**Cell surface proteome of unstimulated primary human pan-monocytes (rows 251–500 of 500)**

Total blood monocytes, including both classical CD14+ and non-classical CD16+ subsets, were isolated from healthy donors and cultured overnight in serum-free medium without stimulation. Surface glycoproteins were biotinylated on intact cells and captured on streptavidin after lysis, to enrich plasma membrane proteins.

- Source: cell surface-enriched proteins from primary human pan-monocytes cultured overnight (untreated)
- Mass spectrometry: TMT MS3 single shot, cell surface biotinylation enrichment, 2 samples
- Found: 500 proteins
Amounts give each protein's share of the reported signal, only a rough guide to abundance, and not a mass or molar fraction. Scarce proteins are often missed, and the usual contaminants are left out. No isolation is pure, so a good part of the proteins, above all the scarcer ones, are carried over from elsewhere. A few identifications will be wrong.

Multimerin-1 (MMRN1): 0.064%, annotated in: secreted; Ras-related protein Rap-1A (RAP1A): 0.063%, annotated in: cell membrane and cytoplasm; Dolichyl-diphosphooligosaccharide--protein glycosyltransferase subunit 1 (RPN1): 0.063%, annotated in: endoplasmic reticulum and melanosome; Interleukin-10 receptor subunit beta (IL10RB): 0.061%, annotated in: membrane; Tumor necrosis factor receptor superfamily member 14 (TNFRSF14): 0.06%, annotated in: cell membrane; Cell division control protein 42 homolog (CDC42): 0.06%, annotated in: cell membrane and cytoplasm; N-formyl peptide receptor 2 (FPR2): 0.059%, annotated in: cell membrane; Thioredoxin-interacting protein (TXNIP): 0.058%, annotated in: cytoplasm and nucleus; Integrin beta-5 (ITGB5): 0.057%, annotated in: cell membrane; Receptor-type tyrosine-protein phosphatase epsilon (PTPRE): 0.057%, annotated in: cell membrane and cytoplasm; Metalloreductase STEAP3 (STEAP3): 0.057%, annotated in: endosome membrane; Large neutral amino acids transporter small subunit 1 (SLC7A5): 0.057%, annotated in: apical cell membrane and cell membrane; Cystine/glutamate transporter (SLC7A11): 0.056%, annotated in: cell membrane and cell projection; 14-3-3 protein zeta/delta (YWHAZ): 0.056%, annotated in: cytoplasm and melanosome; Guanine nucleotide-binding protein G(I)/G(S)/G(T) subunit beta-2 (GNB2): 0.056%, annotated in: cytoplasm and perinuclear region; Leucine-rich alpha-2-glycoprotein (LRG1): 0.055%, annotated in: secreted; F-box/WD repeat-containing protein 10 (FBXW10): 0.055%; Putative RNA-binding protein Luc7-like 2 (LUC7L2): 0.054%, annotated in: nucleus and nucleoplasm; Sortilin (SORT1): 0.053%, annotated in: Golgi and endosome membrane; Guanine nucleotide-binding protein subunit alpha-15 (GNA15): 0.053%; Solute carrier family 2, facilitated glucose transporter member 9 (SLC2A9): 0.053%, annotated in: cell membrane and basolateral cell membrane; Heat shock protein HSP 90-alpha (HSP90AA1): 0.053%, annotated in: nucleus and cytoplasm; Hepatocyte growth factor receptor (MET): 0.053%, annotated in: membrane and secreted; Protein S100-A10 (S100A10): 0.052%; Junction plakoglobin (JUP): 0.052%, annotated in: cell junction and adherens junction; Platelet glycoprotein Ib alpha chain (GP1BA): 0.051%, annotated in: membrane; Clusterin (CLU): 0.049%, annotated in: secreted and cytoplasm; Propionyl-CoA carboxylase beta chain, mitochondrial (PCCB): 0.049%, annotated in: mitochondrion; Phosphoglycerate kinase 1 (PGK1): 0.048%, annotated in: cytoplasm and cytosol; Protein S100-A6 (S100A6): 0.048%, annotated in: nucleus and cytoplasm.
Deoxynucleoside triphosphate triphosphohydrolase SAMHD1 (SAMHD1): 0.048%, annotated in: nucleus and chromosome; Insulin receptor (INSR): 0.048%, annotated in: cell membrane and late endosome; Adhesion G protein-coupled receptor E3 (ADGRE3): 0.048%, annotated in: cell membrane and secreted; Endoplasmic reticulum resident protein 44 (ERP44): 0.047%, annotated in: endoplasmic reticulum; Chloride intracellular channel protein 1 (CLIC1): 0.047%, annotated in: nucleus and cytoplasm; Trifunctional enzyme subunit alpha, mitochondrial (HADHA): 0.047%, annotated in: mitochondrion; Prostaglandin G/H synthase 2 (PTGS2): 0.047%, annotated in: microsome membrane and endoplasmic reticulum; Cytokine receptor-like factor 2 (CRLF2): 0.046%, annotated in: cell membrane and secreted; Guanine nucleotide-binding protein G(i) subunit alpha-3 (GNAI3): 0.046%, annotated in: cytoplasm and cell membrane; Protein orai-3 (ORAI3): 0.046%, annotated in: cell membrane; Coronin-1A (CORO1A): 0.045%, annotated in: cytoplasm and cytoskeleton; Filamin-C (FLNC): 0.045%, annotated in: cytoplasm and membrane; Interleukin-17 receptor A (IL17RA): 0.045%, annotated in: cell membrane and secreted; Leukocyte elastase inhibitor (SERPINB1): 0.044%, annotated in: secreted and cytoplasm; Protein HIDE1 (HIDE1): 0.044%, annotated in: membrane; Vesicular integral-membrane protein VIP36 (LMAN2): 0.043%, annotated in: endoplasmic reticulum and Golgi; Suppressor of tumorigenicity 14 protein (ST14): 0.042%, annotated in: membrane; 14-3-3 protein sigma (SFN): 0.042%, annotated in: cytoplasm and nucleus; Endothelin-converting enzyme 1 (ECE1): 0.042%, annotated in: cell membrane; Ras-related protein Rab-5C (RAB5C): 0.042%, annotated in: cell membrane and early endosome membrane; Heat shock cognate 71 kDa protein (HSPA8): 0.042%, annotated in: cytoplasm and melanosome; Y+L amino acid transporter 2 (SLC7A6): 0.042%, annotated in: cell membrane; Platelet glycoprotein Ib beta chain (GP1BB): 0.041%, annotated in: membrane; Liver carboxylesterase 1 (CES1): 0.041%, annotated in: endoplasmic reticulum and cytoplasm; P2Y purinoceptor 13 (P2RY13): 0.04%, annotated in: cell membrane; CUB domain-containing protein 1 (CDCP1): 0.04%, annotated in: cell membrane and secreted; Lysosome membrane protein 2 (SCARB2): 0.04%, annotated in: lysosome; Prostacyclin receptor (PTGIR): 0.039%, annotated in: cell membrane; CYFIP-related Rac1 interactor B (CYRIB): 0.039%, annotated in: membrane and mitochondrion; E3 ubiquitin-protein ligase RNF149 (RNF149): 0.039%, annotated in: membrane.
Lysozyme C (LYZ): 0.038%, annotated in: secreted; Monocarboxylate transporter 4 (SLC16A3): 0.037%, annotated in: cell membrane and basolateral cell membrane; Ras-related protein Rab-35 (RAB35): 0.037%, annotated in: cell membrane and membrane; Ras-related protein Rab-8B (RAB8B): 0.037%, annotated in: cell membrane and cytoplasmic vesicle; ATP-binding cassette sub-family C member 3 (ABCC3): 0.037%, annotated in: basolateral cell membrane and basal cell membrane; Tumor necrosis factor receptor superfamily member 5 (CD40): 0.036%, annotated in: cell membrane and secreted; C-type lectin domain family 1 member B (CLEC1B): 0.036%, annotated in: membrane; Butyrophilin subfamily 2 member A1 (BTN2A1): 0.036%, annotated in: membrane; Protein kinase C delta type (PRKCD): 0.035%, annotated in: cytoplasm and perinuclear region; Tyrosine-protein kinase JAK1 (JAK1): 0.035%, annotated in: endomembrane system; CD151 antigen (CD151): 0.035%, annotated in: cell membrane; Protein disulfide-isomerase A3 (PDIA3): 0.035%, annotated in: endoplasmic reticulum and melanosome; Antigen-presenting glycoprotein CD1d (CD1D): 0.034%, annotated in: cell membrane and basolateral cell membrane; Tubulin beta-4B chain (TUBB4B): 0.034%, annotated in: cytoplasm and cytoskeleton; Syntaxin-11 (STX11): 0.034%, annotated in: membrane and Golgi; Elongation factor 2 (EEF2): 0.034%, annotated in: cytoplasm and nucleus; Protein FAM234A (FAM234A): 0.034%, annotated in: membrane; Mast/stem cell growth factor receptor Kit (KIT): 0.034%, annotated in: cell membrane and cytoplasm; Disintegrin and metalloproteinase domain-containing protein 15 (ADAM15): 0.034%, annotated in: endomembrane system and cell junction; Ferroportin (SLC40A1): 0.033%, annotated in: cell membrane and basolateral cell membrane; Immunoglobulin superfamily member 6 (IGSF6): 0.033%, annotated in: membrane; HLA class I histocompatibility antigen, alpha chain E (HLA-E): 0.033%, annotated in: cell membrane and Golgi; Major prion protein (PRNP): 0.032%, annotated in: cell membrane and Golgi; N-acetylmuramoyl-L-alanine amidase (PGLYRP2): 0.032%, annotated in: secreted and membrane; C-type lectin domain family 7 member A (CLEC7A): 0.031%, annotated in: cell membrane and cytoplasm; Acetyl-CoA carboxylase 2 (ACACB): 0.031%, annotated in: mitochondrion; Ephrin type-B receptor 2 (EPHB2): 0.031%, annotated in: cell membrane and cell projection; Signaling lymphocytic activation molecule (SLAMF1): 0.031%, annotated in: cell membrane and secreted; Tyrosine-protein kinase Fgr (FGR): 0.03%, annotated in: cell membrane and cell projection; Importin subunit beta-1 (KPNB1): 0.03%, annotated in: cytoplasm and nucleus.
C-X-C chemokine receptor type 4 (CXCR4): 0.03%, annotated in: cell membrane and cell junction; Solute carrier family 25 member 3 (SLC25A3): 0.03%, annotated in: mitochondrion; Cell surface glycoprotein CD200 receptor 1 (CD200R1): 0.029%, annotated in: cell membrane and secreted; Heat shock protein HSP 90-beta (HSP90AB1): 0.029%, annotated in: cytoplasm and melanosome; Vimentin (VIM): 0.029%, annotated in: cytoplasm and cytoskeleton; Syntaxin-binding protein 2 (STXBP2): 0.029%; Natural resistance-associated macrophage protein 1 (SLC11A1): 0.029%, annotated in: late endosome membrane and lysosome; 2',3'-cyclic-nucleotide 3'-phosphodiesterase (CNP): 0.029%, annotated in: membrane and melanosome; Raftlin (RFTN1): 0.029%, annotated in: cell membrane and cytoplasm; C-C chemokine receptor type 5 (CCR5): 0.028%, annotated in: cell membrane; Fructose-bisphosphate aldolase A (ALDOA): 0.028%, annotated in: cytoplasm and myofibril; Metal cation symporter ZIP8 (SLC39A8): 0.028%, annotated in: cell membrane and lysosome; Plexin domain-containing protein 2 (PLXDC2): 0.028%, annotated in: membrane; HLA class II histocompatibility antigen, DQ beta 1 chain (HLA-DQB1): 0.028%, annotated in: cell membrane and endoplasmic reticulum; Myeloid cell nuclear differentiation antigen (MNDA): 0.028%, annotated in: nucleus and cytoplasm; Protein EVI2A (EVI2A): 0.028%, annotated in: membrane; Leukocyte-associated immunoglobulin-like receptor 1 (LAIR1): 0.027%, annotated in: cell membrane; Glia maturation factor gamma (GMFG): 0.027%; Toll-like receptor 8 (TLR8): 0.027%, annotated in: endosome membrane; Single Ig IL-1-related receptor (SIGIRR): 0.026%, annotated in: membrane; Na(+)/H(+) exchange regulatory cofactor NHE-RF1 (NHERF1): 0.025%, annotated in: cytoplasm and apical cell membrane; CD83 antigen (CD83): 0.025%, annotated in: membrane; SLAM family member 6 (SLAMF6): 0.025%, annotated in: cell membrane; Sphingosine 1-phosphate receptor 4 (S1PR4): 0.025%, annotated in: cell membrane; Poly(rC)-binding protein 4 (PCBP4): 0.024%, annotated in: cytoplasm; Pleckstrin (PLEK): 0.024%; Neuropilin-2 (NRP2): 0.024%, annotated in: membrane and secreted; Radixin (RDX): 0.024%, annotated in: cell membrane and cytoplasm; Sodium- and chloride-dependent creatine transporter 1 (SLC6A8): 0.024%, annotated in: cell membrane and apical cell membrane; Tumor necrosis factor ligand superfamily member 8 (TNFSF8): 0.023%, annotated in: membrane.
Peroxiredoxin-1 (PRDX1): 0.023%, annotated in: cytoplasm and melanosome; Leukocyte immunoglobulin-like receptor subfamily A member 6 (LILRA6): 0.023%, annotated in: membrane; Synaptosomal-associated protein 23 (SNAP23): 0.022%, annotated in: cell membrane and synapse; Transketolase (TKT): 0.022%; F-actin-capping protein subunit beta (CAPZB): 0.022%, annotated in: cytoplasm and cytoskeleton; Solute carrier family 12 member 4 (SLC12A4): 0.022%, annotated in: cell membrane; ERO1-like protein alpha (ERO1A): 0.022%, annotated in: endoplasmic reticulum and Golgi; Proteolipid protein 2 (PLP2): 0.022%, annotated in: membrane; Serine/threonine-protein kinase Nek4 (NEK4): 0.022%, annotated in: cell projection and cilium; Cytochrome c oxidase subunit 5A, mitochondrial (COX5A): 0.022%, annotated in: mitochondrion; Fatty acid desaturase 6 (FADS6): 0.021%, annotated in: membrane; Tubulin beta chain (TUBB): 0.021%, annotated in: cytoplasm and cytoskeleton; Early activation antigen CD69 (CD69): 0.021%, annotated in: cell membrane; Neural cell adhesion molecule 1 (NCAM1): 0.021%, annotated in: cell membrane and secreted; Complement C4-B (C4B): 0.021%, annotated in: secreted and synapse; P2X purinoceptor 1 (P2RX1): 0.02%, annotated in: cell membrane; C-C chemokine receptor-like 2 (CCRL2): 0.02%, annotated in: cell membrane; Thioredoxin domain-containing protein 5 (TXNDC5): 0.02%, annotated in: endoplasmic reticulum; Nicotinamide phosphoribosyltransferase (NAMPT): 0.02%, annotated in: nucleus and cytoplasm; Piezo-type mechanosensitive ion channel component 1 (PIEZO1): 0.02%, annotated in: endoplasmic reticulum and cell membrane; P2X purinoceptor 4 (P2RX4): 0.02%, annotated in: cell membrane and lysosome; Cytochrome b-c1 complex subunit 2, mitochondrial (UQCRC2): 0.019%, annotated in: mitochondrion; Osteoclast-associated immunoglobulin-like receptor (OSCAR): 0.019%, annotated in: secreted and cell membrane; Myristoylated alanine-rich C-kinase substrate (MARCKS): 0.019%, annotated in: cell membrane and cytoplasm; Transmembrane channel-like protein 8 (TMC8): 0.019%, annotated in: endoplasmic reticulum and Golgi; Ly6/PLAUR domain-containing protein 2 (LYPD2): 0.019%, annotated in: cell membrane; Attractin (ATRN): 0.019%, annotated in: cell membrane and secreted; Ras-related protein Rab-14 (RAB14): 0.018%, annotated in: recycling endosome and early endosome membrane; Bone marrow stromal antigen 2 (BST2): 0.018%, annotated in: Golgi and cell membrane; Spondin-1 (SPON1): 0.018%, annotated in: secreted and extracellular space.
Ribonuclease inhibitor (RNH1): 0.018%, annotated in: cytoplasm and nucleus; Annexin A5 (ANXA5): 0.018%; Glutamate dehydrogenase 1, mitochondrial (GLUD1): 0.018%, annotated in: mitochondrion and endoplasmic reticulum; Solute carrier organic anion transporter family member 4C1 (SLCO4C1): 0.018%, annotated in: basolateral cell membrane; Integrin beta-8 (ITGB8): 0.018%, annotated in: cell membrane; Myosin-9 (MYH9): 0.017%, annotated in: cytoplasm and cytoskeleton; Calreticulin (CALR): 0.017%, annotated in: endoplasmic reticulum and cytoplasm; CKLF-like MARVEL transmembrane domain-containing protein 6 (CMTM6): 0.017%, annotated in: cell membrane and early endosome membrane; High affinity immunoglobulin epsilon receptor subunit alpha (FCER1A): 0.017%, annotated in: cell membrane; Metal transporter CNNM4 (CNNM4): 0.017%, annotated in: cell membrane; T-cell differentiation antigen CD6 (CD6): 0.017%, annotated in: cell membrane and secreted; Glutathione S-transferase P (GSTP1): 0.017%, annotated in: cytoplasm and mitochondrion; Protein kinase C alpha type (PRKCA): 0.016%, annotated in: cytoplasm and cell membrane; Scavenger receptor class F member 1 (SCARF1): 0.016%, annotated in: membrane; Carbonic anhydrase 12 (CA12): 0.016%, annotated in: membrane and cell membrane; Dolichyl-diphosphooligosaccharide--protein glycosyltransferase subunit STT3A (STT3A): 0.016%, annotated in: endoplasmic reticulum; Dystroglycan 1 (DAG1): 0.016%, annotated in: secreted and extracellular space; Thioredoxin (TXN): 0.016%, annotated in: nucleus and cytoplasm; ATP-dependent translocase ABCB1 (ABCB1): 0.016%, annotated in: cell membrane and apical cell membrane; Tetraspanin-31 (TSPAN31): 0.016%, annotated in: membrane; 1-phosphatidylinositol 4,5-bisphosphate phosphodiesterase beta-2 (PLCB2): 0.016%; Adenylate kinase 2, mitochondrial (AK2): 0.016%, annotated in: mitochondrion; Golgi apparatus protein 1 (GLG1): 0.016%, annotated in: Golgi and cytoplasm; Phospholipid-transporting ATPase IH (ATP11A): 0.016%, annotated in: cell membrane and early endosome; Interferon alpha/beta receptor 1 (IFNAR1): 0.015%, annotated in: cell membrane and late endosome; CD82 antigen (CD82): 0.015%, annotated in: cell membrane and cytoplasmic vesicle; Sialic acid-binding Ig-like lectin 14 (SIGLEC14): 0.015%, annotated in: cell membrane; Neutral alpha-glucosidase AB (GANAB): 0.015%, annotated in: endoplasmic reticulum and Golgi; Myelin protein zero-like protein 1 (MPZL1): 0.015%, annotated in: membrane; Arginase-1 (ARG1): 0.015%, annotated in: cytoplasm and cytoplasmic granule.
Proton-activated chloride channel (PACC1): 0.015%, annotated in: cell membrane; C-X-C chemokine receptor type 2 (CXCR2): 0.014%, annotated in: cell membrane; Pre-mRNA-splicing factor 38B (PRPF38B): 0.014%, annotated in: nucleus; Low affinity immunoglobulin gamma Fc region receptor II-b (FCGR2B): 0.013%, annotated in: cell membrane; Ras-related protein Rab-13 (RAB13): 0.013%, annotated in: cell membrane and cytoplasmic vesicle membrane; Tropomyosin alpha-1 chain (TPM1): 0.013%, annotated in: cytoplasm and cytoskeleton; Low-density lipoprotein receptor-related protein 8 (LRP8): 0.013%, annotated in: cell membrane and secreted; Ras-related C3 botulinum toxin substrate 2 (RAC2): 0.012%, annotated in: cytoplasm; Guanine nucleotide-binding protein G(I)/G(S)/G(T) subunit beta-1 (GNB1): 0.012%; Heterogeneous nuclear ribonucleoprotein U (HNRNPU): 0.012%, annotated in: nucleus and chromosome; C-X-C motif chemokine 16 (CXCL16): 0.011%, annotated in: cell membrane and secreted; von Willebrand factor (VWF): 0.011%, annotated in: secreted and extracellular space; ICOS ligand (ICOSLG): 0.011%, annotated in: cell membrane; Rho-associated protein kinase 1 (ROCK1): 0.011%, annotated in: cytoplasm and cytoskeleton; Two pore channel protein 1 (TPCN1): 0.011%, annotated in: lysosome and endosome membrane; Cell adhesion molecule CEACAM4 (CEACAM4): 0.011%, annotated in: membrane; Dedicator of cytokinesis protein 11 (DOCK11): 0.011%; Solute carrier family 26 member 6 (SLC26A6): 0.011%, annotated in: cell membrane and apical cell membrane; Unconventional myosin-If (MYO1F): 0.011%; Sodium- and chloride-dependent taurine transporter (SLC6A6): 0.011%, annotated in: cell membrane; Protein S100-A11 (S100A11): 0.011%, annotated in: cytoplasm and nucleus; Glucosidase 2 subunit beta (PRKCSH): 0.011%, annotated in: endoplasmic reticulum; Plexin-A1 (PLXNA1): 0.01%, annotated in: cell membrane; Unconventional myosin-Ie (MYO1E): 0.01%, annotated in: cytoplasm and cytoskeleton; Annexin A7 (ANXA7): 0.01%; Hepatitis A virus cellular receptor 2 (HAVCR2): 0.01%, annotated in: cell membrane and cell junction; C-type lectin domain family 4 member D (CLEC4D): 0.0099%, annotated in: cell membrane; Prostaglandin E2 receptor EP2 subtype (PTGER2): 0.0098%, annotated in: cell membrane; Metalloproteinase inhibitor 1 (TIMP1): 0.0097%, annotated in: secreted; Tumor necrosis factor receptor superfamily member 19L (RELT): 0.0095%, annotated in: cell membrane and cytoplasm.
Multiple epidermal growth factor-like domains protein 9 (MEGF9): 0.0093%, annotated in: membrane; Annexin A11 (ANXA11): 0.0091%, annotated in: cytoplasm and melanosome; Membrane-bound acylglycerophosphatidylinositol O-acyltransferase MBOAT7 (MBOAT7): 0.0091%, annotated in: endoplasmic reticulum; Peroxiredoxin-4 (PRDX4): 0.009%, annotated in: cytoplasm and endoplasmic reticulum; Neuronal growth regulator 1 (NEGR1): 0.009%, annotated in: cell membrane; Sialic acid-binding Ig-like lectin 12 (SIGLEC12): 0.009%, annotated in: membrane; Non-selective voltage-gated ion channel VDAC2 (VDAC2): 0.0087%, annotated in: mitochondrion and membrane; C-C chemokine receptor type 2 (CCR2): 0.0087%, annotated in: cell membrane; Sodium bicarbonate cotransporter 3 (SLC4A7): 0.0085%, annotated in: basolateral cell membrane and apical cell membrane; Protein canopy homolog 3 (CNPY3): 0.0084%, annotated in: endoplasmic reticulum; Adenylyl cyclase-associated protein 1 (CAP1): 0.0082%, annotated in: cell membrane; Small ribosomal subunit protein uS3 (RPS3): 0.0077%, annotated in: cytoplasm and nucleus; Docking protein 2 (DOK2): 0.0074%; Pre-mRNA-processing factor 40 homolog A (PRPF40A): 0.0073%, annotated in: nucleus; Regulator of G-protein signaling 19 (RGS19): 0.007%, annotated in: membrane; Transmembrane protein 179B (TMEM179B): 0.007%, annotated in: membrane; Transmembrane channel-like protein 6 (TMC6): 0.0067%, annotated in: endoplasmic reticulum and Golgi; AP-2 complex subunit sigma (AP2S1): 0.0067%, annotated in: cell membrane and membrane; Ubiquitin-like modifier-activating enzyme 1 (UBA1): 0.0062%, annotated in: cytoplasm and mitochondrion; Serine/arginine-rich splicing factor 4 (SRSF4): 0.0061%, annotated in: nucleus; Profilin-1 (PFN1): 0.0058%, annotated in: cytoplasm and cytoskeleton; LIM and SH3 domain protein 1 (LASP1): 0.0056%, annotated in: cytoplasm and cell cortex; Pannexin-1 (PANX1): 0.0055%, annotated in: cell membrane and endoplasmic reticulum; C-C chemokine receptor type 7 (CCR7): 0.0053%, annotated in: cell membrane; Hereditary hemochromatosis protein (HFE): 0.0051%, annotated in: cell membrane; L-lactate dehydrogenase A chain (LDHA): 0.0049%, annotated in: cytoplasm; Immunoglobulin heavy constant epsilon (IGHE): 0.0049%, annotated in: secreted and cell membrane; Ras-related protein Rab-7a (RAB7A): 0.0048%, annotated in: cytoplasmic vesicle and phagosome membrane; Histone H4 (H4C1): 0.0047%, annotated in: nucleus and chromosome; Elongation factor 1-delta (EEF1D): 0.0046%, annotated in: nucleus.
Tyrosine-protein phosphatase non-receptor type 6 (PTPN6): 0.0046%, annotated in: cytoplasm and nucleus; Histone H2A type 2-A (H2AC18): 0.0045%, annotated in: nucleus and chromosome; Dysferlin (DYSF): 0.0045%, annotated in: cell membrane and sarcolemma; Tumor necrosis factor alpha-induced protein 2 (TNFAIP2): 0.0039%; Glycophorin-A (GYPA): 0.0037%, annotated in: cell membrane; Bone morphogenetic protein receptor type-2 (BMPR2): 0.003%, annotated in: cell membrane; Histone H2B type 2-F (H2BC18): 0.0029%, annotated in: nucleus and chromosome; Heterogeneous nuclear ribonucleoproteins C1/C2 (HNRNPC): 0.0025%, annotated in: nucleus; Triosephosphate isomerase (TPI1): 0.0024%, annotated in: cytoplasm; T-complex protein 1 subunit gamma (CCT3): 0.0008%, found in 1 of 2, annotated in: cytoplasm.